Brassica oleracea A0A0D3C8L3, Superoxide dismutase

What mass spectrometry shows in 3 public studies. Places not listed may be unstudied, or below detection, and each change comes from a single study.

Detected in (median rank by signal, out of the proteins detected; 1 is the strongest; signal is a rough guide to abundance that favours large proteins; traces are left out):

- seedling [rank 27 of 120 (1 study)]
- leaf [rank 3200 of 5200 (1 study)]

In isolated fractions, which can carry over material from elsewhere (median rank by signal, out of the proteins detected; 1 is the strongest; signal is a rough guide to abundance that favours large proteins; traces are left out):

- apoplast, extracellular vesicles [rank 140 of 890 (1 study)]